## Brefeldin A-inhibited guanine nucleotide-exchange protein 1 (ARFGEF1), Bos taurus

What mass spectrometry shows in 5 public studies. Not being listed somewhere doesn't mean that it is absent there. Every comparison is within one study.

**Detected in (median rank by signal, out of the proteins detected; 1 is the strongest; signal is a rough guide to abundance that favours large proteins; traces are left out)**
kidney | no. 880 of 5200 (1 study)
MDBK cells | no. 1400 of 3100 (1 study)
MDBK cells (Bos taurus with Caprine alphaherpesvirus 1) | no. 1500 of 3100 (1 study)
submandibular gland | no. 2000 of 3100 (1 study)
anterior pituitary | no. 2400 of 3800 (1 study)
arcuate nucleus | no. 2900 of 4300 (1 study)